# Signal peptide peptidase (PF3D7_1457000), Plasmodium falciparum [Q8IKQ9]

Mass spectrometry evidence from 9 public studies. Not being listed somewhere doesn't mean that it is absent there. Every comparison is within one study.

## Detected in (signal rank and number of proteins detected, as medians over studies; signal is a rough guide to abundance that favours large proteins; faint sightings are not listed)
* gametocytes	rank 31 of 4300 (1 study)
* cultured cells	rank 330 of 3500 (3 studies, 120 to 730)
* asexual blood stage (Plasmodium falciparum with Homo sapiens)	rank 460 of 5900 (1 study)
* stage V gametocytes	rank 440 of 2300 (1 study)
* cultured cells (Plasmodium falciparum with Homo sapiens)	rank 710 of 2500 (1 study)

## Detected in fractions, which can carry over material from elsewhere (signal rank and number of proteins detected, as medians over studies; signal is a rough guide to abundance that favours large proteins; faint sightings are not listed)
* gametocytes, 45-60% sucrose fraction	rank 27 of 1700 (1 study)
* gametocytes, 35-45% sucrose fraction	rank 38 of 1700 (1 study)
* gametocytes, 25-35% sucrose fraction	rank 80 of 1600 (1 study)

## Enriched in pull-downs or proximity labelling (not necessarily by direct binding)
* streptavidin pull-downs from Plasmodium falciparum 3D7 blood-stage parasites expressing 2xFKBP-PfVAP and FRB-miniTurbo; rapalog-induced miniTurbo recruitment to PfVAP vs no rapalog: 2.6x (n=3)
* streptavidin pull-downs from Plasmodium falciparum PfPhIL1-BirA-GFP blood-stage parasites vs streptavidin pull-downs from Plasmodium falciparum 3D7 blood-stage parasites; PhIL1-BirA-GFP with biotin vs wild-type 3D7 with biotin: 2.1x (n=2)
* streptavidin pull-downs from Plasmodium falciparum PfPhIL1-BirA-GFP blood-stage parasites, biotinylated peptide eluate vs streptavidin pull-downs from Plasmodium falciparum 3D7 blood-stage parasites, biotinylated peptide eluate; PhIL1-BirA-GFP with biotin vs wild-type 3D7 with biotin: 3.3x (n=2)